Title: Zea mays LOC542251 Dehydrin3

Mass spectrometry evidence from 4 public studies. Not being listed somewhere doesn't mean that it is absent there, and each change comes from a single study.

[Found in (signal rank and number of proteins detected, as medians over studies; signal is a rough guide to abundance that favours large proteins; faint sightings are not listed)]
  root: rank 330 of 3100 (2 studies, 310 to 350)

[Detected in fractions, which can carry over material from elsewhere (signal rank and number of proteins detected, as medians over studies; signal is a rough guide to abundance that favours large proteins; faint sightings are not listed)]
  leaf, depleted of abundant proteins: rank 360 of 2100 (1 study)

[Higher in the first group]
  RuBisCO-depleted leaf extracts of maize inbred B73; drought (10 days) vs well-watered, in inbred B73: 33-fold (n=3)
  roots of greenhouse-grown maize plants inoculated with Andropogon virginicus soil rhizobiota; drought (40% field capacity) vs ambient moisture (80% field capacity), both with autoclaved inoculum: 2.1-fold (n=3)

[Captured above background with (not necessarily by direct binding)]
  streptavidin pull-downs from shoot apices of maize plants treated with biotin vs streptavidin pull-downs from shoot apices of maize non-transgenic plants treated with biotin; FEA3-TurboID pull-down vs non-transgenic pull-down: quantified only in FEA3-Turbo (n=3)
  streptavidin pull-downs from shoot apices of maize plants treated with biotin vs streptavidin pull-downs from shoot apices of maize non-transgenic plants treated with biotin; BAM1D-TurboID pull-down vs non-transgenic pull-down: quantified only in BAM1D-Turbo (n=3)